## Oryza sativa ABP1 Auxin-binding protein [Q56B53]

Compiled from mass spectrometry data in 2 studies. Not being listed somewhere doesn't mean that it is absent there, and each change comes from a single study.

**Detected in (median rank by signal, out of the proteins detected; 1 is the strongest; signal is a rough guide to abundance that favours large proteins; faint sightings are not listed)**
- leaf: no. 4000 of 9100 (2 studies, 3100 to 4800)
- seed: no. 3300 of 6000 (1 study)

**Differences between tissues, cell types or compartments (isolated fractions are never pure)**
- seed vs leaf [Oryza sativa]: 1.5-fold higher (n=3)